**EIF4G1 – Eukaryotic translation initiation factor 4 gamma 1, Gallus gallus**

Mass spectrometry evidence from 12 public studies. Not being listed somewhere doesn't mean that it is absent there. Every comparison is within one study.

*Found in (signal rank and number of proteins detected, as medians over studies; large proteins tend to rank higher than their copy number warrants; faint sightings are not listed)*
* bursa of Fabricius (Gallus gallus with Reticuloendotheliosis virus) | rank 49 of 5600 (1 study)
* DT40 cells | rank 150 of 5100 (2 studies, 140 to 170)
* midbrain | rank 180 of 5800 (1 study)
* chondrogenic micromass culture | rank 350 of 5900 (1 study)
* embryonic fibroblasts | rank 370 of 2300 (1 study)
* breast muscle | rank 280 of 1300 (1 study)
* brain | rank 790 of 6300 (1 study)
* liver | rank 690 of 3300 (2 studies, 600 to 790)
* skeletal muscle | rank 570 of 1000 (1 study)

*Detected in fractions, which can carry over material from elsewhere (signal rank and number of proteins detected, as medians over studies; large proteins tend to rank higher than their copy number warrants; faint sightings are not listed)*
* DT40 cells, chromatin | rank 1100 of 4200 (1 study)

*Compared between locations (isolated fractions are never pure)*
* Gallus gallus embryo cells | migrasomes (collagen) vs cell body | 1.6-fold lower (n=3)
* Gallus gallus embryo cells | migrasomes (trypsin) vs cell body | 1.9-fold lower (n=2)

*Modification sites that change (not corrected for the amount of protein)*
* S594 phosphorylation (A0A1D5P490): chicken embryos (blastoderm) | 4 h incubation at 37.8 °C vs diapause | 1.4-fold higher (n=3)